# SHCBP1, SHC binding and spindle associated 1, Gallus gallus [F1NT27]

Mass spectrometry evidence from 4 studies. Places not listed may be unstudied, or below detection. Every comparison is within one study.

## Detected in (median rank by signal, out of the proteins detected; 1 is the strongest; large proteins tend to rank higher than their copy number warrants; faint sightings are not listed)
- DT40 cells	rank 1500 of 4100 (1 study)
- chondrogenic micromass culture	rank 3400 of 5900 (1 study)
- bursa of Fabricius (Gallus gallus with Reticuloendotheliosis virus)	rank 3300 of 5600 (1 study)
- midbrain	rank 3800 of 5800 (1 study)

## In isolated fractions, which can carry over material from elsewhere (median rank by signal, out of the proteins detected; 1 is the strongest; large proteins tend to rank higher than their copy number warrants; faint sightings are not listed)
- DT40 cells, chromatin	rank 1200 of 5700 (1 study)